Title: NCOA7 (Nuclear receptor coactivator 7), Homo sapiens (entries 1 to 193 of 387)

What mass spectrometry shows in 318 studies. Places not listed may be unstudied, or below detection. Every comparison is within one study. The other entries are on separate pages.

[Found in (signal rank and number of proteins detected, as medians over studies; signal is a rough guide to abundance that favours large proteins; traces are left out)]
- perirhinal cortex [no. 470 of 4900 (1 study)]
- fibroblasts (Homo sapiens with Murine respirovirus) [no. 1100 of 7300 (1 study)]
- premotor cortex [no. 990 of 3700 (1 study)]
- gingival fibroblasts (Homo sapiens with Human alphaherpesvirus 1) [no. 1200 of 5200 (1 study)]
- SK-N-BE(2) cells (Homo sapiens with Human alphaherpesvirus 3) [no. 1300 of 5600 (1 study)]
- colon cancer cells [no. 1400 of 6100 (1 study)]
- THP-1 macrophages (Homo sapiens with Vaccinia virus) [no. 1500 of 7200 (1 study)]
- dorsolateral prefrontal cortex [no. 1000 of 2800 (1 study)]
- motor cortex [no. 1100 of 3000 (1 study)]
- white matter [no. 1600 of 6900 (1 study)]
- Hs 578T cells [no. 1500 of 5500 (1 study)]
- dermal fibroblasts [no. 1500 of 5000 (3 studies, 1200 to 4300)]
- NB1 cells [no. 2000 of 8300 (2 studies, 730 to 3200)]
- WM239A cells [no. 1800 of 7100 (1 study)]
- hippocampus [no. 1400 of 4100 (4 studies, 500 to 1900)]
- prefrontal cortex [no. 2000 of 8500 (1 study)]
- RC-K8 cells [no. 2000 of 7800 (1 study)]
- HFFF-TERT fibroblasts [no. 1900 of 6900 (2 studies, 1700 to 2100)]
- cerebral cortex [no. 1800 of 5500 (5 studies, 1600 to 3500)]
- entorhinal cortex [no. 1700 of 4800 (1 study)]
- CA1 region of hippocampus [no. 1800 of 5300 (1 study)]
- LS180 cells [no. 2600 of 11000 (1 study)]
- HFFF-TERT fibroblasts (Homo sapiens with Vaccinia virus) [no. 2100 of 6900 (2 studies, 1800 to 2300)]
- substantia nigra [no. 1800 of 5000 (2 studies, 1700 to 1900)]
- cerebellum [no. 1600 of 3800 (3 studies, 1500 to 2500)]
- hippocampal graft (Homo sapiens with Mus musculus) [no. 2200 of 7600 (1 study)]
- A549 cells (Homo sapiens with Influenza A virus) [no. 2500 of 8600 (3 studies, 1700 to 5300)]
- neuroblastoma cells [no. 1700 of 3800 (1 study)]
- THP-1 macrophages [no. 2200 of 6300 (2 studies, 1500 to 2800)]
- MAST109 cells [no. 2500 of 8700 (1 study)]
- CD34+ hematopoietic stem/progenitor cells [no. 2300 of 7000 (1 study)]
- OCI-Ly1 cells [no. 2400 of 7900 (1 study)]
- ovarian tumor [no. 2700 of 8900 (1 study)]
- coronary artery smooth muscle cells [no. 1700 of 3600 (2 studies, 1700 to 1800)]
- KGN cells [no. 1800 of 4100 (1 study)]
- mesangial cells [no. 2400 of 6800 (1 study)]
- SK-N-BE(2) cells [no. 2400 of 6600 (2 studies, 1200 to 3600)]
- HCA2 fibroblasts [no. 1300 of 2000 (1 study)]
- Ramos cells [no. 2500 of 6600 (3 studies, 2300 to 3600)]
- SK-MEL-28 cells [no. 3200 of 11000 (1 study)]
- LM2 cells [no. 2600 of 7400 (1 study)]
- hepatic stellate cells [no. 2500 of 6400 (1 study)]
- Mast97 cells [no. 2900 of 8700 (1 study)]
- HMy2.C1R cells [no. 2800 of 7700 (1 study)]
- BT-549 cells [no. 2500 of 6100 (2 studies, 2200 to 2800)]
- U-87 MG cells [no. 2700 of 7400 (1 study)]
- K029A cells [no. 2600 of 6600 (1 study)]
- HFFF-TERT fibroblasts (Homo sapiens with Human betaherpesvirus 5) [no. 2700 of 7000 (2 studies, 2600 to 2800)]
- temporal cortex [no. 2300 of 4800 (2 studies, 2200 to 2400)]
- iPSC-derived cortical neurons [no. 2200 of 4600 (1 study)]
- mesenchymal stem cells [no. 2700 of 6900 (2 studies)]
- NALM-6 cells [no. 3000 of 8100 (1 study)]
- HFFF2 cells [no. 2700 of 6700 (1 study)]
- ARPE-19 cells [no. 3000 of 8300 (1 study)]
- temporal lobe [no. 2000 of 3800 (1 study)]
- NCI-H660 cells [no. 3200 of 9500 (1 study)]
- cardiac fibroblasts [no. 2100 of 3900 (1 study)]
- MDA-MB-468 cells [no. 2800 of 6700 (3 studies, 2500 to 3500)]
- HFFF-TERT fibroblasts (Homo sapiens with human cytomegalovirus) [no. 2600 of 5800 (1 study)]
- SNU-387 cells [no. 2700 of 6300 (2 studies, 1600 to 3800)]
- GAMG cells [no. 2800 of 7000 (2 studies, 2500 to 3200)]
- aortic smooth muscle cells [no. 2500 of 5300 (1 study)]
- A549 cells (Homo sapiens with Simian adenovirus Y25 with Severe acute respiratory syndrome coronavirus 2) [no. 2800 of 6400 (1 study)]
- D283 Med cells [no. 3400 of 9600 (1 study)]
- SK-N-SH cells (Homo sapiens with Severe acute respiratory syndrome coronavirus 2) [no. 2400 of 4600 (1 study)]
- liver sinusoidal endothelial cells [no. 2900 of 6800 (1 study)]
- KBM-7 cells [no. 3000 of 7500 (1 study)]
- frontal cortex [no. 2200 of 3900 (4 studies, 1100 to 2300)]
- blood platelets [no. 2200 of 3700 (2 studies, 1900 to 2500)]
- memory T cells [no. 2700 of 5500 (1 study)]
- cultured adipocytes [no. 2800 of 6000 (1 study)]
- U251 cells [no. 2900 of 6600 (2 studies, 2000 to 3800)]
- valve interstitial cells [no. 3200 of 7600 (1 study)]
- iPSC-derived retinal pigment epithelium [no. 3200 of 7600 (1 study)]
- H226 cells [no. 2100 of 3100 (1 study)]
- HFFF2 cells (Homo sapiens with Human betaherpesvirus 5) [no. 3000 of 6800 (1 study)]
- glioblastoma tumor [no. 2100 of 3100 (1 study)]
- U937 cells [no. 3200 of 7300 (1 study)]
- middle temporal gyrus [no. 2100 of 3200 (1 study)]
- urothelial cells (Homo sapiens with BK polyomavirus) [no. 3300 of 7500 (1 study)]
- KM12L4a cells [no. 2900 of 5600 (1 study)]
- parietal cortex [no. 2300 of 3700 (1 study)]
- brain [no. 2700 of 4900 (4 studies, 2300 to 3900)]
- T47D cells [no. 2700 of 4800 (1 study)]
- iPSC-derived microglia [no. 3100 of 6500 (1 study)]
- pericytes (Homo sapiens with Severe acute respiratory syndrome coronavirus 2) [no. 3100 of 6500 (1 study)]
- pericytes (Homo sapiens with Human immunodeficiency virus 1 with Severe acute respiratory syndrome coronavirus 2) [no. 3200 of 6500 (1 study)]
- urothelial cells [no. 3400 of 7500 (1 study)]
- sensorimotor cortex [no. 2200 of 3200 (1 study)]
- mobilized peripheral blood CD34+ cells [no. 3600 of 8300 (1 study)]
- liver endothelial cells [no. 3600 of 8400 (1 study)]
- MIA PaCa-2 cells [no. 3300 of 6900 (2 studies, 3100 to 3500)]
- K562 cells [no. 3500 of 7600 (6 studies, 1800 to 4700)]
- SUM159PT cells [no. 3000 of 5600 (3 studies, 2600 to 4400)]
- articular chondrocytes [no. 3400 of 7200 (1 study)]
- HFF-1 cells (Homo sapiens with Human betaherpesvirus 5) [no. 2900 of 5100 (1 study)]
- pericytes [no. 3300 of 6500 (1 study)]
- Jurkat cells [no. 3600 of 7700 (5 studies, 1900 to 5100)]
- HLE-B3 cells [no. 2800 of 4600 (1 study)]
- germinal vesicle oocytes [no. 3200 of 6000 (1 study)]
- cervical squamous cell carcinoma cells [no. 3300 of 6300 (1 study)]
- hTERT RPE-1 cells [no. 3700 of 7800 (2 studies, 3500 to 3900)]
- Huh7 cells [no. 4000 of 9000 (4 studies, 3800 to 5700)]
- occipital cortex [no. 2600 of 3800 (1 study)]
- synovial fibroblasts [no. 3300 of 6000 (1 study)]
- BT-474 cells [no. 3000 of 4800 (1 study)]
- HaCaT cells (Homo sapiens with Human alphaherpesvirus 1) [no. 3300 of 5800 (1 study)]
- SEM cells [no. 3900 of 8100 (1 study)]
- colon [no. 3000 of 4800 (1 study)]
- pleura [no. 3200 of 5500 (1 study)]
- kidney endothelial cells [no. 4000 of 8500 (1 study)]
- PSN1 cells [no. 4100 of 8900 (1 study)]
- RKO cells [no. 3500 of 6600 (2 studies, 3000 to 4100)]
- A549 cells [no. 3700 of 7200 (13 studies, middle half 2600 to 4200)]
- PANC-1 cells [no. 3900 of 7800 (3 studies, 3600 to 4500)]
- bone marrow mesenchymal stromal cells [no. 3300 of 5800 (1 study)]
- brain microvascular endothelial cells [no. 3500 of 6500 (2 studies, 3500 to 3600)]
- peripheral blood mononuclear cells [no. 3400 of 6100 (4 studies, 3200 to 3900)]
- skin fibroblasts [no. 3100 of 4900 (2 studies, 2600 to 3500)]
- LNCaP cells [no. 3900 of 7600 (2 studies, 3400 to 4300)]
- monocyte-derived macrophages [no. 3400 of 5800 (3 studies, 2800 to 3800)]
- SH-SY5Y cells [no. 4000 of 8000 (10 studies, middle half 3500 to 4700)]
- dermal microvascular endothelial cells [no. 3600 of 6500 (1 study)]
- adrenal gland [no. 3700 of 6900 (2 studies, 2600 to 4800)]
- 1321N1 cells [no. 4700 of 11000 (1 study)]
- soleus muscle [no. 3400 of 5800 (1 study)]
- Ewing sarcoma cells [no. 3900 of 7300 (1 study)]
- TEX cells [no. 3700 of 6800 (1 study)]
- lung endothelial cells [no. 4200 of 8500 (1 study)]
- glioblastoma cells [no. 4200 of 8700 (2 studies, 3600 to 4900)]
- BE(2)-C cells [no. 3900 of 7400 (1 study)]
- HEK293T cells [no. 4100 of 7800 (10 studies, middle half 3600 to 5200)]
- anterior lens capsule [no. 3400 of 5500 (1 study)]
- induced neurons [no. 4300 of 8700 (2 studies, 3800 to 4700)]
- COR-L24 cells [no. 4300 of 8500 (1 study)]
- MDA-MB-231 cells [no. 3800 of 6600 (9 studies, middle half 3500 to 4300)]
- renal proximal tubular epithelial cells (Homo sapiens with BK polyomavirus) [no. 4000 of 7500 (1 study)]
- cortical organoids [no. 3600 of 6100 (1 study)]
- T-ALL cells [no. 4000 of 7500 (1 study)]
- KCNR cells [no. 4400 of 8700 (1 study)]
- blood neutrophils [no. 3400 of 5000 (1 study)]
- LX-2 cells [no. 4100 of 7300 (2 studies, 3700 to 4400)]
- PNT1A cells [no. 3500 of 5300 (1 study)]
- SU.86.86 cells [no. 4300 of 7900 (1 study)]
- renal proximal tubular epithelial cells [no. 4200 of 7500 (1 study)]
- AML cells [no. 3800 of 6300 (2 studies, 3000 to 4600)]
- HUVEC [no. 3900 of 6500 (5 studies, 2800 to 4800)]
- kidney tubulointerstitium [no. 4000 of 6800 (1 study)]
- BT-20 cells [no. 4300 of 8100 (1 study)]
- neutrophils [no. 3400 of 5000 (1 study)]
- A549-ACE2 cells (Homo sapiens with Severe acute respiratory syndrome coronavirus 2) [no. 3600 of 5500 (2 studies, 3300 to 3900)]
- NCI-H929 cells [no. 4400 of 8500 (1 study)]
- MDA-MB-231-LM2 cells [no. 3600 of 5600 (1 study)]
- HEK293 Flp-In cells [no. 4400 of 8400 (1 study)]
- MD55A3 cells [no. 4200 of 7700 (1 study)]
- endothelial colony forming cells [no. 4400 of 8300 (1 study)]
- synovial membrane [no. 4100 of 7000 (1 study)]
- pancreatic cancer cells [no. 3900 of 6300 (1 study)]
- lymphoma cell lines [no. 4700 of 9100 (1 study)]
- liver [no. 4000 of 6700 (2 studies, 3300 to 4800)]
- brain endothelial cells [no. 4500 of 8500 (1 study)]
- MM.1S cells [no. 4500 of 8300 (1 study)]
- iPSC-derived endothelial cells [no. 4100 of 6700 (1 study)]
- fibroblasts (Homo sapiens with human cytomegalovirus) [no. 4000 of 6600 (1 study)]
- MRC-5 cells (Homo sapiens with Simian adenovirus Y25 with Severe acute respiratory syndrome coronavirus 2) [no. 3800 of 5900 (1 study)]
- JeKo-1 cells [no. 3700 of 5500 (1 study)]
- HaCaT cells [no. 4600 of 8400 (3 studies, 3300 to 5300)]
- A549-ACE2 cells [no. 4000 of 6300 (1 study)]
- placenta barrier model [no. 4300 of 7200 (1 study)]
- Flp-In T-REx 293 cells [no. 4600 of 8300 (1 study)]
- MCF7 cells [no. 4100 of 6600 (5 studies, 2800 to 5600)]
- iPSC-derived neurons [no. 4400 of 7500 (2 studies, 4200 to 4500)]
- HEK293 cells [no. 4600 of 8200 (11 studies, middle half 3800 to 4700)]
- HAP1 cells [no. 4300 of 7200 (3 studies, 3900 to 4500)]
- iPSC-derived cardiomyocytes [no. 4100 of 6500 (1 study)]
- SNU-C5 cells (Homo sapiens with Escherichia coli) [no. 4900 of 9100 (1 study)]
- TT cells [no. 4600 of 8100 (1 study)]
- HCT116 cells [no. 4900 of 9000 (3 studies, 4000 to 6000)]
- umbilical vein endothelial cells [no. 4000 of 6200 (2 studies, 3800 to 4300)]
- naive T cells [no. 3800 of 5400 (1 study)]
- MRC-5 cells [no. 4000 of 5900 (1 study)]
- medulloblastoma [no. 4700 of 8200 (1 study)]
- DLD-1 cells [no. 5000 of 9300 (2 studies, 4100 to 5900)]
- cholangiocytes [no. 4500 of 7500 (1 study)]
- cultured breast cell line [no. 4300 of 6900 (1 study)]
- medulloblastoma tumor [no. 4700 of 8300 (1 study)]
- NCI-H2030 cells [no. 4100 of 6200 (1 study)]
- ME-1 cells [no. 4000 of 5800 (1 study)]
- HFF-1 cells [no. 4500 of 7200 (2 studies, 3000 to 5900)]
- aortic endothelial cells [no. 4900 of 8600 (1 study)]
- cardiac endothelial cells [no. 4800 of 8400 (1 study)]
- AsPC-1 cells [no. 4300 of 6700 (1 study)]
- A549-hACE2 cells (Homo sapiens with Severe acute respiratory syndrome coronavirus 2) [no. 4300 of 6700 (1 study)]